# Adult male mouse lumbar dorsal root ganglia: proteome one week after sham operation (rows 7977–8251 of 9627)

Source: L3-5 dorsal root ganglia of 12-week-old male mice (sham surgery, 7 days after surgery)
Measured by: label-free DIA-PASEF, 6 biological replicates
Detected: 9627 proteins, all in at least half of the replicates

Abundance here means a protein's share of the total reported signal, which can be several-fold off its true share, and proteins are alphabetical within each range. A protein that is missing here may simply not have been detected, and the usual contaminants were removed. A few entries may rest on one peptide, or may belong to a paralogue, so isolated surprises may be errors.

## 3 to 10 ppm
Abhd5
Abl1
Abtb3
Aff4
Agtrap
Ak6
Akap1
Amot
Arhgap45
Arid4a
Arl10
Arl14ep
Asb3
Asf1a
B4galnt4
Batf2
Bbs9
Bicral
Blzf1
Bola3
Brd8
Btbd1
Btk
Cactin
Calcb
Casq2
Casz1
Cbx4
Cbx7
Ccdc126
Ccdc30
Ccdc86
Ccdc97
Ccnd1
Cdk13
Cep290
Cep350
Chgb
Cibar1
Col6a4
Cox10
Cox19
Crispld2
Cry1/Cry2
Dact3
Dcaf10
Dcx
Dennd1b
Dhrsx
Dis3l
Dlc1
Dnajc28
Doc2a/Rph3a
Dock8
Dpys
Dtnbp1
Dusp23
Dync2i1
Eapp
Eed
Efcc1
Elac1
Elmod1
Emcn
Ep300
Ephb1/Ephb2
Eri1
Etnppl
Etv6
Evc2
Faap100
Fam133b
Fam135b
Fam210b
Fam83f
Fastkd5
Fbxo28
Fkbp14
Flrt2
Flt1
Fnbp4
Fxyd3
Fzd1
Gabra2
Gcfc2
Gdpd2
Gjb2
GOLGA7B
Gp1ba
Gp1bb
Haus5
Hdac10
Helz2
Herpud1
Icoslg
Ift43
Igfbp4
Imp4
Iqce
Irak3
Itprip
Jak2
Jmjd6
Jun
Jund
Kansl3
Kat2b
Kat5
Kcnh7
Kdelr3
Kdm2a
Kdm5b
Kiaa1671
Kif15
Kif26b
Klhdc10
Klhl20
Kndc1
Ky
Lcat
Lepr
Lgr4
Lipt2
Lrp4
Lsr
Lzts1
Mapk7
Mctp2
Med13
Med14
Med9
Mef2d
Mettl15
Mfsd9
Mgat4a
Mid1
Mmp9
Mpv17l2
Mrgbp
Msl1
Mttp
Mup3
Nfyb
Ngef
Nmrk1
Noc2l
Noc4l
Notch1/Notch3
Nudt17
Ogfrl1
Ormdl1
Otub2
P3h3
Pagr1a
Pank3
Paqr8
Parp2
Pbx1
Pcnx3
Peli2
Phf1
Phrf1
Plce1
Plcl2
Plekhh3
Pnisr
Poc5
Polg
Polr1b
Polr1g
Polr2j
Polr3k
Ppp4r3b
Prdm16
Prelid3a
Prg4
Ptprk
Ptprt
Ranbp17/Xpo7
Rbks
Rest
Retsat
Rgs19
Rhpn2
Rif1
Rims1
Riok1
Rnd2
Rnf187
Rnf220
Robo2
Rpgrip1l
Rrp15
Rspry1
Rusc1
Rwdd2b
Ryr1/Ryr2
Samd14
Sap30bp
Sash3
Scd2
Sde2
Sdhaf4
Sdsl
Slc11a2
Slc20a1
Slc25a26
Slc29a3
Slc35a2
Slc38a9
Slc6a9
Slc7a11
Slc8a3
Slit2
Slu7
Smc2
Smc5
Smoc1
Sp1
Sp3
Spata2
Spice1
Spint1
Sppl2b
St3gal2
St6gal1
St7
St7l
Suds3
Sulf2
Surf2
Tada3
Taf1
Taf5
Taf7
Tango6
Tbc1d14
Tbx2
Tbxa2r
Tchp
Tdp1
Tesk2
Thap11
Tiam1
Tmem14c
Tmem38b
Tmem67
Tmtc2
Tnrc6a
Tpst2
Tram1l1
Trim17
Trim35
Trpm4
Tti2
Ttll5
Tyw3
Ube2q2
Ube2w
Ubr7
Uqcc3
Uxt
Vrk2
Vsig10
Wdr75
Wnt5a
Yeats2
Yipf1
Zbtb1
Zdhhc15
Zfp91
Zfx
Zgpat
Znf277
Znf521